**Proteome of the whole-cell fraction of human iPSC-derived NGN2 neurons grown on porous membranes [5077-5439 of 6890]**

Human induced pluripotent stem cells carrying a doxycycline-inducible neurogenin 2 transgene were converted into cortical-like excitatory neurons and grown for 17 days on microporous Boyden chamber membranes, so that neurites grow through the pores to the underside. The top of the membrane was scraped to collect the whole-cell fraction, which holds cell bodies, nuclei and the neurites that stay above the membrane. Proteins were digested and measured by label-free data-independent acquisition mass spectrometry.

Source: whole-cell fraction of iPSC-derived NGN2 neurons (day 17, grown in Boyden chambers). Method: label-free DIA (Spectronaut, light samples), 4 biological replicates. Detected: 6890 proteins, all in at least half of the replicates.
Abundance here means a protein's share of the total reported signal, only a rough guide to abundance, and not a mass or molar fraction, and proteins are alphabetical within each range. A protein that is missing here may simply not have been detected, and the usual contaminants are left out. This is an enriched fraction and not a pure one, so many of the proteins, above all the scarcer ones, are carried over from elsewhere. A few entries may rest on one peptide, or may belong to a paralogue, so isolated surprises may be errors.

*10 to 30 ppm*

| symbol | protein | usual location |
| --- | --- | --- |
| ABHD17B | Alpha/beta hydrolase domain-containing protein 17B | cell membrane and recycling endosome membrane |
| ACTR6 | Actin-related protein 6 | cytoplasm and cytoskeleton |
| ACVR1 | Activin receptor type-1 | membrane |
| ADGRG1 | Adhesion G-protein coupled receptor G1 | cell membrane and secreted |
| AFF4 | AF4/FMR2 family member 4 | nucleus and chromosome |
| AFG2A | ATPase family gene 2 protein homolog A | cytoplasm and mitochondrion |
| AGTPBP1 | Cytosolic carboxypeptidase 1 | cytoplasm and cytosol |
| ALKBH4 | Alpha-ketoglutarate-dependent dioxygenase alkB homolog 4 | cytoplasm and nucleus |
| ANKHD1 | Ankyrin repeat and KH domain-containing protein 1 | cytoplasm |
| ANKRD50 | Ankyrin repeat domain-containing protein 50 | endosome |
| ANO5 | Anoctamin-5 | endoplasmic reticulum and cell membrane |
| APBA1 | Amyloid-beta A4 precursor protein-binding family A member 1 | cytoplasm and perinuclear region |
| APC | Adenomatous polyposis coli protein | cell junction and adherens junction |
| APTX | Aprataxin | nucleus and nucleoplasm |
| ARHGAP32 | Rho GTPase-activating protein 32 | postsynaptic density and cell projection |
| ARHGEF1 | Rho guanine nucleotide exchange factor 1 | cytoplasm and membrane |
| ARHGEF18 | Rho guanine nucleotide exchange factor 18 | cytoplasm and cytoskeleton |
| ARHGEF6 | Rho guanine nucleotide exchange factor 6 | cell projection and lamellipodium |
| ARMT1 | Damage-control phosphatase ARMT1 |  |
| ARPIN | Arpin | cell projection and lamellipodium |
| ARSF | Arylsulfatase F | secreted |
| AS3MT | Arsenite methyltransferase | cytoplasm and cytosol |
| ASPHD2 | Aspartate beta-hydroxylase domain-containing protein 2 | membrane |
| ATG13 | Autophagy-related protein 13 | cytoplasm and cytosol |
| ATM | Serine-protein kinase ATM | nucleus and cytoplasmic vesicle |
| ATXN7 | Ataxin-7 | nucleus and nucleolus |
| BACC1 | BPTF-associated chromatin complex component 1 | nucleus |
| BAZ1A | Bromodomain adjacent to zinc finger domain protein 1A | nucleus |
| BAZ2B | Bromodomain adjacent to zinc finger domain protein 2B | nucleus |
| BCKDK | Branched-chain alpha-ketoacid dehydrogenase kinase | mitochondrion |
| BRD8 | Bromodomain-containing protein 8 | nucleus |
| BTBD17 | BTB/POZ domain-containing protein 17 | secreted |
| BTBD8 | BTB/POZ domain-containing protein 8 | cell projection and axon |
| BTF3 | Transcription factor BTF3 | cytoplasm and nucleus |
| BTNL10P | Putative butyrophilin-like protein 10 pseudogene | membrane |
| C11orf98 | Uncharacterized protein C11orf98 |  |
| C19orf47 | Uncharacterized protein C19orf47 |  |
| C5orf22 | UPF0489 protein C5orf22 |  |
| CA8 | Carbonic anhydrase-related protein |  |
| CACNG8 | Voltage-dependent calcium channel gamma-8 subunit | cell membrane and postsynaptic density membrane |
| CALCOCO1 | Calcium-binding and coiled-coil domain-containing protein 1 | cytoplasm and nucleus |
| CAMKK2 | Calcium/calmodulin-dependent protein kinase kinase 2 | nucleus and cytoplasm |
| CAMKMT | Calmodulin-lysine N-methyltransferase | cytoplasm and nucleus |
| CARMIL2 | Capping protein, Arp2/3 and myosin-I linker protein 2 | cytoplasm and cytoskeleton |
| CARMIL3 | Capping protein, Arp2/3 and myosin-I linker protein 3 | cytoplasm and cell membrane |
| CASD1 | N-acetylneuraminate (7)9-O-acetyltransferase | Golgi |
| CBX2 | Chromobox protein homolog 2 | nucleus and chromosome |
| CCDC88C | Protein Daple | cytoplasm and cell junction |
| CCDC92 | Coiled-coil domain-containing protein 92 | cytoplasm and cytoskeleton |
| CDC42BPA | Serine/threonine-protein kinase MRCK alpha | cytoplasm and cell projection |
| CDK2 | Cyclin-dependent kinase 2 | cytoplasm and cytoskeleton |
| CDK4 | Cyclin-dependent kinase 4 | cytoplasm and nucleus |
| CELSR3 | Cadherin EGF LAG seven-pass G-type receptor 3 | cell membrane |
| CENPF | Centromere protein F | cytoplasm and perinuclear region |
| CENPVL1/CENPVL3/CENPVL2 | Centromere protein V-like protein 1 |  |
| CHD5 | Chromodomain-helicase-DNA-binding protein 5 | nucleus and chromosome |
| CHGB | Secretogranin-1 | secreted |
| CHRAC1 | Chromatin accessibility complex protein 1 | nucleus |
| CHRNB4 | Neuronal acetylcholine receptor subunit beta-4 | synaptic cell membrane and cell membrane |
| CHUK | Inhibitor of nuclear factor kappa-B kinase subunit alpha | cytoplasm and nucleus |
| CLASRP | CLK4-associating serine/arginine rich protein | nucleus |
| CLDN12 | Claudin-12 | cell junction and tight junction |
| CLIP1 | CAP-Gly domain-containing linker protein 1 | cytoplasm and cytoskeleton |
| CLIP3 | CAP-Gly domain-containing linker protein 3 | cell membrane and cytoplasm |
| CNTNAP5 | Contactin-associated protein-like 5 | membrane |
| COMMD4 | COMM domain-containing protein 4 | cytoplasm and nucleus |
| COQ6 | Ubiquinone biosynthesis monooxygenase COQ6, mitochondrial | mitochondrion and Golgi |
| COQ8B | Atypical kinase COQ8B, mitochondrial | mitochondrion and cytoplasm |
| COX15 | Heme A synthase COX15 | mitochondrion |
| COX16 | Cytochrome c oxidase assembly protein COX16 homolog, mitochondrial | mitochondrion |
| CPSF2 | Cleavage and polyadenylation specificity factor subunit 2 | nucleus |
| CPSF4 | Cleavage and polyadenylation specificity factor subunit 4 | nucleus |
| CREBBP | CREB-binding protein | cytoplasm and nucleus |
| CRELD1 | Protein disulfide isomerase CRELD1 | membrane |
| CTCF | Transcriptional repressor CTCF | nucleus and nucleoplasm |
| CUEDC1 | CUE domain-containing protein 1 |  |
| CWC27 | Spliceosome-associated protein CWC27 homolog | nucleus |
| CXorf38 | Uncharacterized protein CXorf38 |  |
| CYTH1 | Cytohesin-1 | cell membrane and cytoplasm |
| DAXX | Death domain-associated protein 6 | cytoplasm and nucleus |
| DDX41 | Probable ATP-dependent RNA helicase DDX41 | nucleus and cytoplasm |
| DEGS1 | Sphingolipid delta(4)-desaturase DES1 | mitochondrion and endoplasmic reticulum |
| DEK | Protein DEK | nucleus |
| DHX37 | Probable ATP-dependent RNA helicase DHX37 | nucleus and nucleolus |
| DMWD | Dystrophia myotonica WD repeat-containing protein | cytoplasm and nucleus |
| DNAJC21 | DnaJ homolog subfamily C member 21 | cytoplasm and nucleus |
| DPP7 | Dipeptidyl peptidase 2 | lysosome and cytoplasmic vesicle |
| DPP8 | Dipeptidyl peptidase 8 | cytoplasm |
| DPYS | Dihydropyrimidinase |  |
| DUS3L | tRNA-dihydrouridine(47) synthase [NAD(P)(+)]-like |  |
| DVL2 | Segment polarity protein dishevelled homolog DVL-2 | cell membrane and cytoplasm |
| EHMT1 | Histone-lysine N-methyltransferase EHMT1 | nucleus and chromosome |
| ENSA | Alpha-endosulfine | cytoplasm |
| EPHA3 | Ephrin type-A receptor 3 | cell membrane and secreted |
| EPHB3 | Ephrin type-B receptor 3 | cell membrane and cell projection |
| ERBIN | Erbin | cell junction and hemidesmosome |
| ERCC6L | DNA excision repair protein ERCC-6-like | chromosome and centromere |
| EXOSC1 | Exosome complex component CSL4 | nucleus and nucleolus |
| EYA3 | Protein phosphatase EYA3 | cytoplasm and nucleus |
| FAM118B | Protein FAM118B | nucleus and cajal body |
| FAM120A | Constitutive coactivator of PPAR-gamma-like protein 1 | cytoplasm and cell membrane |
| FAM133A | Protein FAM133A |  |
| FAM171B | Protein FAM171B | cytoplasmic granule and membrane |
| FASTKD1 | FAST kinase domain-containing protein 1, mitochondrial | mitochondrion |
| FBXL15 | F-box/LRR-repeat protein 15 | cytoplasm |
| FBXO38 | F-box only protein 38 | cytoplasm and cytosol |
| FBXO44 | F-box only protein 44 |  |
| FCHO2 | F-BAR domain only protein 2 | membrane and clathrin-coated pit |
| FCHSD2 | F-BAR and double SH3 domains protein 2 | cytoplasm and cell junction |
| FCSK | L-fucose kinase |  |
| FHIP2A | FHF complex subunit HOOK interacting protein 2A |  |
| FIG4 | Polyphosphoinositide phosphatase | endosome membrane |
| FLCN | Folliculin | lysosome and cytoplasm |
| FLYWCH2 | FLYWCH family member 2 |  |
| FRYL | Protein furry homolog-like |  |
| GCLM | Glutamate--cysteine ligase regulatory subunit |  |
| GEMIN8 | Gem-associated protein 8 | nucleus and gem |
| GLRX2 | Glutaredoxin-2, mitochondrial | mitochondrion and nucleus |
| GLT8D1 | Glycosyltransferase 8 domain-containing protein 1 | membrane |
| GNB4 | Guanine nucleotide-binding protein subunit beta-4 |  |
| GNB5 | Guanine nucleotide-binding protein subunit beta-5 | membrane |
| GOLM2 | Protein GOLM2 | membrane |
| GPATCH8 | G patch domain-containing protein 8 |  |
| GPN1 | GPN-loop GTPase 1 | cytoplasm and nucleus |
| GPR50 | Melatonin-related receptor | cell membrane and postsynaptic density |
| GPRASP2 | G-protein coupled receptor-associated sorting protein 2 |  |
| GRPEL2 | GrpE protein homolog 2, mitochondrial | mitochondrion |
| H6PD | GDH/6PGL endoplasmic bifunctional protein | endoplasmic reticulum |
| HAT1 | Histone acetyltransferase type B catalytic subunit | nucleus and mitochondrion |
| HDDC2 | 5'-deoxynucleotidase HDDC2 |  |
| HEATR1 | HEAT repeat-containing protein 1 | nucleus and nucleolus |
| HELZ2 | 3'-5' exoribonuclease HELZ2 | cytoplasm |
| HIRIP3 | HIRA-interacting protein 3 | nucleus |
| HLA-C | HLA class I histocompatibility antigen, C alpha chain | cell membrane and endoplasmic reticulum |
| HLCS | Biotin--protein ligase | cytoplasm and mitochondrion |
| HOMER3 | Homer protein homolog 3 | cytoplasm and postsynaptic density |
| HYPK | Huntingtin-interacting protein K | nucleus and cytoplasm |
| IDUA | Alpha-L-iduronidase | lysosome |
| IFT172 | Intraflagellar transport protein 172 homolog | cell projection and cilium |
| IFT22 | Intraflagellar transport protein 22 homolog | cell projection and cilium |
| IFT74 | Intraflagellar transport protein 74 homolog | cell projection and cilium |
| IGF1R | Insulin-like growth factor 1 receptor | cell membrane |
| IMP4 | U3 small nucleolar ribonucleoprotein protein IMP4 | nucleus and nucleolus |
| IMPACT | Protein IMPACT | cytoplasm |
| INTS10 | Integrator complex subunit 10 | nucleus |
| INTS4 | Integrator complex subunit 4 | nucleus and cytoplasm |
| INTS5 | Integrator complex subunit 5 | nucleus and cytoplasm |
| IQSEC2 | IQ motif and SEC7 domain-containing protein 2 | cytoplasm |
| IRAK1 | Interleukin-1 receptor-associated kinase 1 | cytoplasm and nucleus |
| ISCA1 | Iron-sulfur cluster assembly 1 homolog, mitochondrial | mitochondrion |
| ITM2B | Integral membrane protein 2B | Golgi and cell membrane |
| JAKMIP2 | Janus kinase and microtubule-interacting protein 2 | Golgi |
| KCTD2 | BTB/POZ domain-containing protein KCTD2 |  |
| KCTD7 | BTB/POZ domain-containing protein KCTD7 | cell membrane and cytoplasm |
| KDM2A | Lysine-specific demethylase 2A | nucleus and nucleoplasm |
| KDM5C | Lysine-specific demethylase 5C | nucleus |
| KIF18A | Kinesin-like protein KIF18A | cell projection and ruffle |
| KNOP1 | Lysine-rich nucleolar protein 1 | nucleus and nucleolus |
| KRI1 | Protein KRI1 homolog |  |
| L1RE1 | LINE-1 retrotransposable element ORF1 protein | nucleus and nucleolus |
| L3MBTL2 | Lethal(3)malignant brain tumor-like protein 2 | nucleus |
| LARP6 | La-related protein 6 | cytoplasm and nucleus |
| LGALSL | Galectin-related protein |  |
| LGI2 | Leucine-rich repeat LGI family member 2 | secreted |
| LHFPL6 | LHFPL tetraspan subfamily member 6 protein | membrane |
| LMF2 | Lipase maturation factor 2 | endoplasmic reticulum |
| LMTK2 | Serine/threonine-protein kinase LMTK2 | membrane |
| LMTK3 | Serine/threonine-protein kinase LMTK3 | membrane and cell projection |
| LRRC20 | Leucine-rich repeat-containing protein 20 |  |
| LSM6 | U6 snRNA-associated Sm-like protein LSm6 | cytoplasm and nucleus |
| LSM7 | U6 snRNA-associated Sm-like protein LSm7 | nucleus |
| LTV1 | Protein LTV1 homolog | cytoplasm |
| MARCHF6 | E3 ubiquitin-protein ligase MARCHF6 | endoplasmic reticulum |
| MED27 | Mediator of RNA polymerase II transcription subunit 27 | nucleus |
| METTL17 | Ribosome assembly protein METTL17, mitochondrial | mitochondrion |
| MFSD6 | Major facilitator superfamily domain-containing protein 6 | membrane |
| MIDEAS | Mitotic deacetylase-associated SANT domain protein | nucleus |
| MIPEP | Mitochondrial intermediate peptidase | mitochondrion |
| MMGT1 | ER membrane protein complex subunit 5 | endoplasmic reticulum and Golgi |
| MMP14 | Matrix metalloproteinase-14 | cell membrane and melanosome |
| MOCS2 | Molybdopterin synthase catalytic subunit | cytoplasm and cytosol |
| MPP1 | 55 kDa erythrocyte membrane protein | cell membrane and cell projection |
| MRAS | Ras-related protein M-Ras | cell membrane |
| MRM2 | rRNA methyltransferase 2, mitochondrial | mitochondrion |
| MRPS10 | Small ribosomal subunit protein uS10m | mitochondrion |
| MRPS21 | Small ribosomal subunit protein bS21m | mitochondrion |
| MTHFR | Methylenetetrahydrofolate reductase (NADPH) |  |
| MTMR14 | Phosphatidylinositol-3,5-bisphosphate 3-phosphatase MTMR14 | cytoplasm |
| MTMR7 | Phosphatidylinositol-3-phosphate phosphatase MTMR7 | cytoplasm and endomembrane system |
| MTNAP1 | Mitochondrial nucleoid-associated protein 1 | mitochondrion |
| MYO9A | Unconventional myosin-IXa | membrane and cytoplasm |
| NAP1L5 | Nucleosome assembly protein 1-like 5 | nucleus |
| NASP | Nuclear autoantigenic sperm protein | cytoplasm and nucleus |
| NAV3 | Neuron navigator 3 | nucleus |
| NCOA5 | Nuclear receptor coactivator 5 | nucleus |
| NDN | Necdin | perikaryon and nucleus |
| NDUFB11 | NADH dehydrogenase [ubiquinone] 1 beta subcomplex subunit 11, mitochondrial | mitochondrion |
| NEK1 | Serine/threonine-protein kinase Nek1 | nucleus and cytoplasm |
| NKIRAS2 | NF-kappa-B inhibitor-interacting Ras-like protein 2 | cytoplasm |
| NMD3 | 60S ribosomal export protein NMD3 | cytoplasm and nucleus |
| NME4 | Nucleoside diphosphate kinase, mitochondrial | mitochondrion |
| NPDC1 | Neural proliferation differentiation and control protein 1 | membrane |
| NQO1 | NAD(P)H dehydrogenase [quinone] 1 | cytoplasm and cytosol |
| NR2C2 | Nuclear receptor subfamily 2 group C member 2 | nucleus |
| NRN1 | Neuritin | cell membrane and synapse |
| NSD3 | Histone-lysine N-methyltransferase NSD3 | nucleus and chromosome |
| NUDCD2 | NudC domain-containing protein 2 | chromosome and centromere |
| NUMA1 | Nuclear mitotic apparatus protein 1 | nucleus and nucleoplasm |
| OR1L6 | Olfactory receptor 1L6 | cell membrane |
| OSBP2 | Oxysterol-binding protein 2 | membrane and cytoplasmic vesicle |
| OVCA2 | Esterase OVCA2 |  |
| PAIP2 | Polyadenylate-binding protein-interacting protein 2 | cytoplasm |
| PALS1 | Protein PALS1 | Golgi and cell membrane |
| PATZ1 | POZ-, AT hook-, and zinc finger-containing protein 1 | nucleus |
| PBLD | Phenazine biosynthesis-like domain-containing protein |  |
| PBXIP1 | Pre-B-cell leukemia transcription factor-interacting protein 1 | cytoplasm and cytoskeleton |
| PCDH15 | Protocadherin-15 | cell membrane and secreted |
| PCDHA12 | Protocadherin alpha-12 | cell membrane |
| PCDHAC2 | Protocadherin alpha-C2 | cell membrane |
| PCDHB5 | Protocadherin beta-5 | cell membrane |
| PCID2 | PCI domain-containing protein 2 | cytoplasm and nucleus |
| PCIF1 | mRNA (2'-O-methyladenosine-N(6)-)-methyltransferase | nucleus |
| PCMTD1 | Protein-L-isoaspartate O-methyltransferase domain-containing protein 1 | cytoplasm and membrane |
| PDE1B | Dual specificity calcium/calmodulin-dependent 3',5'-cyclic nucleotide phosphodiesterase 1B | cytoplasm and cytosol |
| PDZD11 | PDZ domain-containing protein 11 | secreted and cytoplasm |
| PEG10 | Retrotransposon-derived protein PEG10 | extracellular vesicle membrane and cytoplasm |
| PGAM2 | Phosphoglycerate mutase 2 |  |
| PGBD5 | PiggyBac transposable element-derived protein 5 | nucleus |
| PHF12 | PHD finger protein 12 | nucleus |
| PHF6 | PHD finger protein 6 | nucleus and nucleolus |
| PHKA2 | Phosphorylase b kinase regulatory subunit alpha, liver isoform | cell membrane |
| PHLDB1 | Pleckstrin homology-like domain family B member 1 |  |
| PI4KB | Phosphatidylinositol 4-kinase beta | endomembrane system and mitochondrion |
| PIAS4 | E3 SUMO-protein ligase PIAS4 | nucleus and pml body |
| PIK3C2A | Phosphatidylinositol 4-phosphate 3-kinase C2 domain-containing subunit alpha | cell membrane and cytoplasmic vesicle |
| PIP5KL1 | Phosphatidylinositol 4-phosphate 5-kinase-like protein 1 | cytoplasm and membrane |
| PLOD1 | Procollagen-lysine,2-oxoglutarate 5-dioxygenase 1 | rough endoplasmic reticulum membrane |
| PMM2 | Phosphomannomutase 2 | cytoplasm |
| PMS2 | Mismatch repair endonuclease PMS2 | nucleus |
| PNMA8A | Paraneoplastic antigen-like protein 8A |  |
| PNMA8B | Paraneoplastic antigen-like protein 8B |  |
| POFUT1 | GDP-fucose protein O-fucosyltransferase 1 | endoplasmic reticulum |
| POLA1 | DNA polymerase alpha catalytic subunit | nucleus and cytoplasm |
| PORCN | Protein-serine O-palmitoleoyltransferase porcupine | endoplasmic reticulum |
| PPFIBP1 | Liprin-beta-1 | cytoplasm and cell cortex |
| PPP1R8 | Nuclear inhibitor of protein phosphatase 1 | nucleus and cytoplasm |
| PPP4R3B | Serine/threonine-protein phosphatase 4 regulatory subunit 3B | cytoplasm and cytoskeleton |
| PRIM1 | DNA primase small subunit |  |
| PRKG2 | cGMP-dependent protein kinase 2 | apical cell membrane |
| PRKRIP1 | PRKR-interacting protein 1 | nucleus and nucleolus |
| PRKX | cAMP-dependent protein kinase catalytic subunit PRKX | cytoplasm and nucleus |
| PRODH | Proline dehydrogenase 1, mitochondrial | mitochondrion |
| PRORP | Mitochondrial ribonuclease P catalytic subunit | mitochondrion |
| PRPS2 | Ribose-phosphate pyrophosphokinase 2 |  |
| PSD | PH and SEC7 domain-containing protein 1 | cell membrane and cell projection |
| PSD3 | PH and SEC7 domain-containing protein 3 | cell membrane and cell projection |
| PTBP3 | Polypyrimidine tract-binding protein 3 |  |
| PTGIS | Prostacyclin synthase | endoplasmic reticulum |
| PTGR2 | Prostaglandin reductase 2 | cytoplasm |
| RAB39A | Ras-related protein Rab-39A | cell membrane and cytoplasmic vesicle |
| RAD51AP1 | RAD51-associated protein 1 | chromosome and nucleus |
| RAI1 | Retinoic acid-induced protein 1 | cytoplasm and nucleus |
| RAPGEF1 | Rap guanine nucleotide exchange factor 1 | early endosome |
| RARS2 | Probable arginine--tRNA ligase, mitochondrial | mitochondrion |
| RB1CC1 | RB1-inducible coiled-coil protein 1 | nucleus and cytoplasm |
| REEP6 | Receptor expression-enhancing protein 6 | endoplasmic reticulum and cytoplasmic vesicle |
| RFC3 | Replication factor C subunit 3 | nucleus |
| RGS7 | Regulator of G-protein signaling 7 | cytoplasm and cytosol |
| RIMS2 | Regulating synaptic membrane exocytosis protein 2 | cell membrane and synapse |
| RMC1 | Regulator of MON1-CCZ1 complex | lysosome and late endosome membrane |
| RMND5A | E3 ubiquitin-protein transferase RMND5A | nucleus and nucleoplasm |
| RNF220 | E3 ubiquitin-protein ligase RNF220 | cytoplasm and nucleus |
| RNF31 | E3 ubiquitin-protein ligase RNF31 | cytoplasm |
| RNGTT | mRNA-capping enzyme | nucleus |
| RPP30 | Ribonuclease P protein subunit p30 | nucleus and nucleolus |
| RXRB | Retinoic acid receptor RXR-beta | nucleus and cytoplasm |
| SANBR | SANT and BTB domain regulator of class switch recombination |  |
| SBF2 | Myotubularin-related protein 13 | cytoplasm and perinuclear region |
| SBNO1 | Protein strawberry notch homolog 1 | nucleus |
| SCAMP2 | Secretory carrier-associated membrane protein 2 | Golgi and recycling endosome membrane |
| SCG3 | Secretogranin-3 | cytoplasmic vesicle and secretory vesicle |
| SEMA7A | Semaphorin-7A | cell membrane |
| SESN2 | Sestrin-2 | cytoplasm |
| SH2B1 | SH2B adapter protein 1 | cytoplasm and membrane |
| SH3GL3 | Endophilin-A3 | cytoplasm and early endosome membrane |
| SHANK1 | SH3 and multiple ankyrin repeat domains protein 1 | cytoplasm and postsynaptic density |
| SIPA1 | Signal-induced proliferation-associated protein 1 | nucleus and cytoplasm |
| SLC12A6 | Solute carrier family 12 member 6 | cell membrane and basolateral cell membrane |
| SLC1A1 | Excitatory amino acid transporter 3 | cell membrane and apical cell membrane |
| SLC22A15 | Solute carrier family 22 member 15 | cell membrane |
| SLC26A6 | Solute carrier family 26 member 6 | cell membrane and apical cell membrane |
| SLC2A13 | Proton myo-inositol cotransporter | cell membrane |
| SLC35B2 | Adenosine 3'-phospho 5'-phosphosulfate transporter 1 | Golgi |
| SLC35F1 | Solute carrier family 35 member F1 | cytoplasmic vesicle and secretory vesicle |
| SLC39A3 | Zinc transporter ZIP3 | cell membrane and apical cell membrane |
| SLC39A7 | Zinc transporter SLC39A7 | endoplasmic reticulum and Golgi |
| SLC6A2 | Sodium-dependent noradrenaline transporter | cell membrane and cell projection |
| SLC6A6 | Sodium- and chloride-dependent taurine transporter | cell membrane |
| SLC6A8 | Sodium- and chloride-dependent creatine transporter 1 | cell membrane and apical cell membrane |
| SLC7A14 | Solute carrier family 7 member 14 | lysosome |
| SLC8A1 | Sodium/calcium exchanger 1 | cell membrane |
| SMARCD2 | SWI/SNF-related matrix-associated actin-dependent regulator of chromatin subfamily D member 2 | nucleus |
| SNAP29 | Synaptosomal-associated protein 29 | cytoplasm and Golgi |
| SNCB | Beta-synuclein | cytoplasm |
| SNX14 | Sorting nexin-14 | lysosome and late endosome membrane |
| STAT3 | Signal transducer and activator of transcription 3 | cytoplasm and nucleus |
| STK38 | Serine/threonine-protein kinase 38 | nucleus and cytoplasm |
| STX17 | Syntaxin-17 | endoplasmic reticulum and smooth endoplasmic reticulum membrane |
| STXBP5L | Syntaxin-binding protein 5-like | cytoplasm and cell membrane |
| SUPT20H | Transcription factor SPT20 homolog | nucleus |
| SUPT4H1 | Transcription elongation factor SPT4 | nucleus |
| SUZ12 | Polycomb protein SUZ12 | nucleus |
| SYT5 | Synaptotagmin-5 | cytoplasmic vesicle and secretory vesicle |
| TAF4 | Transcription initiation factor TFIID subunit 4 | nucleus |
| TAF6 | Transcription initiation factor TFIID subunit 6 | nucleus |
| TARS3 | Threonine--tRNA ligase 2, cytoplasmic | cytoplasm and nucleus |
| TDG | G/T mismatch-specific thymine DNA glycosylase | nucleus |
| TDP2 | Tyrosyl-DNA phosphodiesterase 2 | nucleus and pml body |
| TDRD3 | Tudor domain-containing protein 3 | cytoplasm and nucleus |
| TDRKH | Tudor and KH domain-containing protein | cytoplasm and mitochondrion |
| TEX2 | Testis-expressed protein 2 | endoplasmic reticulum and nucleus |
| THOC2 | THO complex subunit 2 | nucleus and cytoplasm |
| TM2D3 | TM2 domain-containing protein 3 | membrane |
| TMEFF2 | Tomoregulin-2 | membrane and secreted |
| TMEM115 | Transmembrane protein 115 | Golgi |
| TMEM161A | Transmembrane protein 161A | membrane |
| TMEM163 | Transmembrane protein 163 | cytoplasmic vesicle and secretory vesicle |
| TMEM178B | Transmembrane protein 178B | membrane |
| TMTC3 | Protein O-mannosyl-transferase TMTC3 | membrane and endoplasmic reticulum |
| TPD52 | Tumor protein D52 |  |
| TPST2 | Protein-tyrosine sulfotransferase 2 | Golgi |
| TPX2 | Targeting protein for Xklp2 | nucleus and cytoplasm |
| TRAF3IP1 | TRAF3-interacting protein 1 | cytoplasm and cytoskeleton |
| TRAF6 | TNF receptor-associated factor 6 | cytoplasm and cell cortex |
| TRAPPC10 | Trafficking protein particle complex subunit 10 | Golgi |
| TRMT5 | tRNA (guanine(37)-N(1))-methyltransferase | mitochondrion and nucleus |
| TTBK1 | Tau-tubulin kinase 1 | cytoplasm |
| TUT4 | Terminal uridylyltransferase 4 | nucleus and cytoplasm |
| TYW5 | tRNA wybutosine-synthesizing protein 5 |  |
| UAP1L1 | UDP-N-acetylhexosamine pyrophosphorylase-like protein 1 |  |
| UBAP2 | Ubiquitin-associated protein 2 | nucleus and chromosome |
| ULK1 | Serine/threonine-protein kinase ULK1 | cytoplasm and cytosol |
| ULK3 | Serine/threonine-protein kinase ULK3 | cytoplasm |
| UQCC2 | Ubiquinol-cytochrome c reductase complex assembly factor 2 | mitochondrion |
| URB2 | Unhealthy ribosome biogenesis protein 2 homolog | nucleus and nucleolus |
| UTP14A | U3 small nucleolar RNA-associated protein 14 homolog A | nucleus and nucleolus |
| UXT | Protein UXT | cytoplasm and nucleus |
| VAMP3 | Vesicle-associated membrane protein 3 | early endosome membrane and recycling endosome membrane |
| VANGL1 | Vang-like protein 1 | cell membrane |
| VASH1 | Tubulinyl-Tyr carboxypeptidase 1 | cytoplasm and secreted |
| VPS72 | Vacuolar protein sorting-associated protein 72 homolog | nucleus |
| WDCP | WD repeat and coiled-coil-containing protein |  |
| WDR12 | Ribosome biogenesis protein WDR12 | nucleus and nucleolus |
| WDR45 | WD repeat domain phosphoinositide-interacting protein 4 | preautophagosomal structure and cytoplasm |
| WDR59 | GATOR2 complex protein WDR59 | lysosome |
| WIZ | Protein Wiz | nucleus |
| XAB2 | Pre-mRNA-splicing factor SYF1 | nucleus |
| YBEY | Endoribonuclease YbeY | nucleus |
| ZDHHC21 | Palmitoyltransferase ZDHHC21 | Golgi and cell membrane |
| ZNF316 | Zinc finger protein 316 | nucleus |
| ZNF571 | Zinc finger protein 571 | nucleus |
| ZNF787 | Zinc finger protein 787 | nucleus |
| ZRANB2 | Zinc finger Ran-binding domain-containing protein 2 | nucleus |